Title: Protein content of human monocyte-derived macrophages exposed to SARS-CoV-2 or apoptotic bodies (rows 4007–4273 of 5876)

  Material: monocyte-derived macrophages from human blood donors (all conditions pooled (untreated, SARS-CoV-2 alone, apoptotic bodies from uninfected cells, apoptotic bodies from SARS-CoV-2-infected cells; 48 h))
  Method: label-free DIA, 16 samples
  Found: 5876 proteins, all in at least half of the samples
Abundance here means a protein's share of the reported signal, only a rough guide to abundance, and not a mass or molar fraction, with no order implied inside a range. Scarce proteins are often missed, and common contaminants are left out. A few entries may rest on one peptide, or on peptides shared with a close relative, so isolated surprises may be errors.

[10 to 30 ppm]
gene_name,name
ADCK1,AarF domain-containing protein kinase 1
ADCY3,Adenylate cyclase type 3
AFG2B,ATPase family gene 2 protein homolog B
AHR,Aryl hydrocarbon receptor
AIDA,"Axin interactor, dorsalization-associated protein"
AKAP9,A-kinase anchor protein 9
ALG6,"Dolichyl pyrophosphate Man9GlcNAc2 alpha-1,3-glucosyltransferase"
ANKLE2,Ankyrin repeat and LEM domain-containing protein 2
ANKRD17,Ankyrin repeat domain-containing protein 17
ANKRD28,Serine/threonine-protein phosphatase 6 regulatory ankyrin repeat subunit A
ANKRD35,Ankyrin repeat domain-containing protein 35
ANXA10,Annexin A10
AP4B1,AP-4 complex subunit beta-1
ARG1,Arginase-1
ARID1A,AT-rich interactive domain-containing protein 1A
ASCC3,Activating signal cointegrator 1 complex subunit 3
ASF1A,Histone chaperone ASF1A
ATAD2B,ATPase family AAA domain-containing protein 2B
ATAD3B,ATPase family AAA domain-containing protein 3B
ATG2A,Autophagy-related protein 2 homolog A
ATG4C,Cysteine protease ATG4C
ATP5PF,"ATP synthase peripheral stalk subunit F6, mitochondrial"
AUH,"Methylglutaconyl-CoA hydratase, mitochondrial"
BCAR3,Breast cancer anti-estrogen resistance protein 3
BDH2,Dehydrogenase/reductase SDR family member 6
BST1,ADP-ribosyl cyclase/cyclic ADP-ribose hydrolase 2
C17orf75,Protein Njmu-R1
CARMIL1,F-actin-uncapping protein LRRC16A
CCNY,Cyclin-Y
CD101,Immunoglobulin superfamily member 2
CD180,CD180 antigen
CD4,T-cell surface glycoprotein CD4
CD83,CD83 antigen
CDC34,Ubiquitin-conjugating enzyme E2 R1
CDK7,Cyclin-dependent kinase 7
CDKN2AIP,CDKN2A-interacting protein
CGGBP1,CGG triplet repeat-binding protein 1
CHMP2B,Charged multivesicular body protein 2b
CLEC5A,C-type lectin domain family 5 member A
CLMN,Calmin
CLN3,Battenin
CLPTM1L,Lipid scramblase CLPTM1L
CNNM4,Metal transporter CNNM4
CNOT11,CCR4-NOT transcription complex subunit 11
COMMD6,COMM domain-containing protein 6
COQ6,"Ubiquinone biosynthesis monooxygenase COQ6, mitochondrial"
CORO2A,Coronin-2A
COX6B1,Cytochrome c oxidase subunit 6B1
CSTF1,Cleavage stimulation factor subunit 1
CTDSP1,Carboxy-terminal domain RNA polymerase II polypeptide A small phosphatase 1
CTPS2,CTP synthase 2
CTR9,RNA polymerase-associated protein CTR9 homolog
CYGB,Cytoglobin
DCP1A,mRNA-decapping enzyme 1A
DCTN5,Dynactin subunit 5
DDX41,Probable ATP-dependent RNA helicase DDX41
DDX47,Probable ATP-dependent RNA helicase DDX47
DENND1C,DENN domain-containing protein 1C
DGKZ,Diacylglycerol kinase zeta
DHODH,"Dihydroorotate dehydrogenase (quinone), mitochondrial"
DHX30,ATP-dependent RNA helicase DHX30
DIS3L2,DIS3-like exonuclease 2
DNMT1,DNA (cytosine-5)-methyltransferase 1
DNTTIP2,Deoxynucleotidyltransferase terminal-interacting protein 2
DUT,"Deoxyuridine 5'-triphosphate nucleotidohydrolase, mitochondrial"
EFR3A,Protein EFR3 homolog A
ERI3,ERI1 exoribonuclease 3
ETV6,Transcription factor ETV6
EXOSC10,Exosome complex component 10
F12,Coagulation factor XII
FAM174A,Membrane protein FAM174A
FAS,Tumor necrosis factor receptor superfamily member 6
FCHSD1,F-BAR and double SH3 domains protein 1
FCSK,L-fucose kinase
FERRY3,Ferry endosomal RAB5 effector complex subunit 3
FGD6,"FYVE, RhoGEF and PH domain-containing protein 6"
FIP1L1,Pre-mRNA 3'-end-processing factor FIP1
FXR2,RNA-binding protein FXR2
GATB,"Glutamyl-tRNA(Gln) amidotransferase subunit B, mitochondrial"
GIMAP5,GTPase IMAP family member 5
GLMN,Glomulin
GNPTAB,N-acetylglucosamine-1-phosphotransferase subunits alpha/beta
GOLGA4,Golgin subfamily A member 4
GPKOW,G-patch domain and KOW motifs-containing protein
GRAMD1A,Protein Aster-A
GRSF1,G-rich sequence factor 1
H3-7,Histone H3-7
HACD2,Very-long-chain (3R)-3-hydroxyacyl-CoA dehydratase 2
HAX1,HCLS1-associated protein X-1
HGSNAT,Heparan-alpha-glucosaminide N-acetyltransferase
HP1BP3,Heterochromatin protein 1-binding protein 3
HPR,Haptoglobin-related protein
IFT27,Intraflagellar transport protein 27 homolog
INPP5F,Phosphatidylinositide phosphatase SAC2
INPP5K,Inositol polyphosphate 5-phosphatase K
IPO11,Importin-11
IQSEC1,IQ motif and SEC7 domain-containing protein 1
IRAK1,Interleukin-1 receptor-associated kinase 1
ITPRID2,Protein ITPRID2
JAK1,Tyrosine-protein kinase JAK1
JAML,Junctional adhesion molecule-like
KCTD9,BTB/POZ domain-containing protein KCTD9
KDELR2,ER lumen protein-retaining receptor 2
KDM1A,Lysine-specific histone demethylase 1A
KIDINS220,Kinase D-interacting substrate of 220 kDa
LGALS3BP,Galectin-3-binding protein
LIMD1,LIM domain-containing protein 1
LONP2,"Lon protease homolog 2, peroxisomal"
LPCAT1,Lysophosphatidylcholine acyltransferase 1
LRCH3,DISP complex protein LRCH3
LRRC7,Leucine-rich repeat-containing protein 7
LTN1,E3 ubiquitin-protein ligase listerin
LUZP1,Leucine zipper protein 1
MAPK1IP1L,MAPK-interacting and spindle-stabilizing protein-like
MB21D2,Nucleotidyltransferase MB21D2
MED16,Mediator of RNA polymerase II transcription subunit 16
METAP2,Methionine aminopeptidase 2
METTL1,tRNA (guanine-N(7)-)-methyltransferase
METTL3,N(6)-adenosine-methyltransferase catalytic subunit METTL3
MICU2,"Calcium uptake protein 2, mitochondrial"
MINDY1,Ubiquitin carboxyl-terminal hydrolase MINDY-1
MRPL23,Large ribosomal subunit protein uL23m
MRPL41,Large ribosomal subunit protein mL41
MRPL42,Large ribosomal subunit protein mL42
MRPL57,Large ribosomal subunit protein mL63
MRPS10,Small ribosomal subunit protein uS10m
MRPS2,Small ribosomal subunit protein uS2m
MRPS27,Small ribosomal subunit protein mS27
MRPS31,Small ribosomal subunit protein mS31
MRPS34,Small ribosomal subunit protein mS34
MRPS9,Small ribosomal subunit protein uS9m
MRTO4,mRNA turnover protein 4 homolog
MTIF2,"Translation initiation factor IF-2, mitochondrial"
MTM1,Myotubularin
MTMR10,Myotubularin-related protein 10
MTMR12,Myotubularin-related protein 12
MUL1,Mitochondrial ubiquitin ligase activator of NFKB 1
MYL9,Myosin regulatory light polypeptide 9
NAT10,RNA cytidine acetyltransferase
NBN,Nibrin
NCBP2,Nuclear cap-binding protein subunit 2
NCS1,Neuronal calcium sensor 1
NDUFA6,NADH dehydrogenase [ubiquinone] 1 alpha subcomplex subunit 6
NDUFAB1,"Acyl carrier protein, mitochondrial"
NDUFB7,NADH dehydrogenase [ubiquinone] 1 beta subcomplex subunit 7
NECTIN4,Nectin-4
NF2,Merlin
NGLY1,Peptide-N(4)-(N-acetyl-beta-glucosaminyl)asparagine amidase
NINJ1,Ninjurin-1
NMD3,60S ribosomal export protein NMD3
NOC4L,Nucleolar complex protein 4 homolog
NOP56,Nucleolar protein 56
NOTCH2,Neurogenic locus notch homolog protein 2
NSMAF,Protein FAN
NT5C3A,Cytosolic 5'-nucleotidase 3A
NUDT1,Oxidized purine nucleoside triphosphate hydrolase
NUDT14,Uridine diphosphate glucose pyrophosphatase NUDT14
NUFIP2,FMR1-interacting protein NUFIP2
NUP58,Nucleoporin p58/p45
OCRL,Inositol polyphosphate 5-phosphatase OCRL
OGA,Protein O-GlcNAcase
OTUB2,Ubiquitin thioesterase OTUB2
PAF1,RNA polymerase II-associated factor 1 homolog
PCMTD1,Protein-L-isoaspartate O-methyltransferase domain-containing protein 1
PCNP,PEST proteolytic signal-containing nuclear protein
PDK1,"[Pyruvate dehydrogenase (acetyl-transferring)] kinase isozyme 1, mitochondrial"
PEX13,Peroxisomal membrane protein PEX13
PEX16,Peroxisomal membrane protein PEX16
PGM2L1,"Glucose 1,6-bisphosphate synthase"
PIH1D1,PIH1 domain-containing protein 1
PLRG1,Pleiotropic regulator 1
POFUT2,GDP-fucose protein O-fucosyltransferase 2
POLR1F,DNA-directed RNA polymerase I subunit RPA43
POLR2C,DNA-directed RNA polymerase II subunit RPB3
PPIC,Peptidyl-prolyl cis-trans isomerase C
PPIL4,Peptidyl-prolyl cis-trans isomerase-like 4
PPM1H,Protein phosphatase 1H
PPP1R14B,Protein phosphatase 1 regulatory subunit 14B
PPP2R1B,Serine/threonine-protein phosphatase 2A 65 kDa regulatory subunit A beta isoform
PPP2R5C,Serine/threonine-protein phosphatase 2A 56 kDa regulatory subunit gamma isoform
PQBP1,Polyglutamine-binding protein 1
PRMT3,Protein arginine N-methyltransferase 3
PRPF31,U4/U6 small nuclear ribonucleoprotein Prp31
PSD4,PH and SEC7 domain-containing protein 4
PSENEN,Gamma-secretase subunit PEN-2
PTP4A2,Protein tyrosine phosphatase type IVA 2
RAP2A,Ras-related protein Rap-2a
RASSF4,Ras association domain-containing protein 4
RBM15,RNA-binding protein 15
RBM4,RNA-binding protein 4
RHBDF2,Inactive rhomboid protein 2
RILP,Rab-interacting lysosomal protein
RNF114,E3 ubiquitin-protein ligase RNF114
RNF130,E3 ubiquitin-protein ligase RNF130
RNF14,E3 ubiquitin-protein ligase RNF14
RNF149,E3 ubiquitin-protein ligase RNF149
RNF31,E3 ubiquitin-protein ligase RNF31
RPA3,Replication protein A 14 kDa subunit
SAP30BP,SAP30-binding protein
SART1,U4/U6.U5 tri-snRNP-associated protein 1
SCRN1,Secernin-1
SCRN3,Secernin-3
SERPINA4,Kallistatin
SFT2D2,Vesicle transport protein SFT2B
SH3BP2,SH3 domain-binding protein 2
SH3BP5,SH3 domain-binding protein 5
SH3TC1,SH3 domain and tetratricopeptide repeat-containing protein 1
SIRT5,"NAD-dependent protein deacylase sirtuin-5, mitochondrial"
SLC25A22,Mitochondrial glutamate carrier 1
SLC25A29,Mitochondrial basic amino acids transporter
SLC2A6,"Solute carrier family 2, facilitated glucose transporter member 6"
SLC7A11,Cystine/glutamate transporter
SMCHD1,Structural maintenance of chromosomes flexible hinge domain-containing protein 1
SMG9,Nonsense-mediated mRNA decay factor SMG9
SNX10,Sorting nexin-10
SON,Protein SON
SPATA20,Spermatogenesis-associated protein 20
SPG7,Mitochondrial inner membrane m-AAA protease component paraplegin
SPHK1,Sphingosine kinase 1
SRGAP2,SLIT-ROBO Rho GTPase-activating protein 2
SRRM1,Serine/arginine repetitive matrix protein 1
STX17,Syntaxin-17
SULT1A3,Sulfotransferase 1A3
TATDN1,Deoxyribonuclease TATDN1
TBC1D20,TBC1 domain family member 20
TBCC,Tubulin-specific chaperone C
TFCP2,Alpha-globin transcription factor CP2
TIMM17A,Mitochondrial import inner membrane translocase subunit Tim17-A
TIMM17B,Mitochondrial import inner membrane translocase subunit Tim17-B
TIMM21,Mitochondrial import inner membrane translocase subunit Tim21
TLR2,Toll-like receptor 2
TMA7B,Translation machinery-associated protein 7B
TMCO3,Transmembrane and coiled-coil domain-containing protein 3
TMEM243,Transmembrane protein 243
TNFRSF1B,Tumor necrosis factor receptor superfamily member 1B
TNIK,TRAF2 and NCK-interacting protein kinase
TOP2B,DNA topoisomerase 2-beta
TRAF1,TNF receptor-associated factor 1
TRAPPC14,Trafficking protein particle complex subunit 14
TRIM5,Tripartite motif-containing protein 5
TRIOBP,TRIO and F-actin-binding protein
TRMT5,tRNA (guanine(37)-N(1))-methyltransferase
TSC22D2,TSC22 domain family protein 2
TSC22D4,TSC22 domain family protein 4
TTI1,TELO2-interacting protein 1 homolog
TTL,Tubulin--tyrosine ligase
TXNDC9,Thioredoxin domain-containing protein 9
TXNIP,Thioredoxin-interacting protein
UBAP2,Ubiquitin-associated protein 2
UBE2G1,Ubiquitin-conjugating enzyme E2 G1
UBE2H,Ubiquitin-conjugating enzyme E2 H
UBL3,Ubiquitin-like protein 3
UBR7,Putative E3 ubiquitin-protein ligase UBR7
UCK2,Uridine-cytidine kinase 2
UQCC2,Ubiquinol-cytochrome c reductase complex assembly factor 2
UQCR10,Cytochrome b-c1 complex subunit 9
URM1,Ubiquitin-related modifier 1
VPS37B,Vacuolar protein sorting-associated protein 37B
VRK1,Serine/threonine-protein kinase VRK1
WDR13,WD repeat-containing protein 13
WDR55,WD repeat-containing protein 55
XRCC1,DNA repair protein XRCC1
XRCC4,DNA repair protein XRCC4
YRDC,Threonylcarbamoyl-AMP synthase
ZFYVE19,Abscission/NoCut checkpoint regulator
ZNG1F,Zinc-regulated GTPase metalloprotein activator 1F
ZNRF2,E3 ubiquitin-protein ligase ZNRF2